Muc19, Mucin-19 in Mus musculus

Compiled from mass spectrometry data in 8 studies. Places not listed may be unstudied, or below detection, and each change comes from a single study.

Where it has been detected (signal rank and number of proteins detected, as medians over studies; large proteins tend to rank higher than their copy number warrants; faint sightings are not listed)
sublingual gland; no. 3 of 3900 (1 study)
saliva; no. 19 of 2700 (1 study)
oral lavage; no. 20 of 200 (1 study)
blood plasma; no. 470 of 2400 (1 study)
amniotic fluid; no. 310 of 530 (1 study)
urine; no. 510 of 1200 (2 studies, 290 to 740)
feces; no. 630 of 990 (1 study)

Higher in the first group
day 17 vs day 15, in amniotic fluid of mouse fetuses: 210x (n=3)
day 17 vs day 11, in amniotic fluid of mouse fetuses: 110x (n=3)

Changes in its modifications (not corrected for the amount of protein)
S1303 O-GalNAc glycosylation (Q6PZE0): Galnt3 knockout vs wild type, in submandibular gland of six-month-old female mice: 7.1x lower (n=2)
S1346 O-GalNAc glycosylation (Q6PZE0): Galnt3 knockout vs wild type, in submandibular gland of six-month-old female mice: 7.2x lower (n=2)
T258 O-GalNAc glycosylation (Q6JHY2): Galnt3 knockout vs wild type, in submandibular gland of six-month-old female mice: 3.5x higher (n=2)
T344 O-GalNAc glycosylation (Q6JHY2): Galnt3 knockout vs wild type, in submandibular gland of six-month-old female mice: 4x higher (n=2)
T44 O-GalNAc glycosylation (Q6PZE0): Galnt3 knockout vs wild type, in submandibular gland of six-month-old female mice: 1.7x higher (n=2)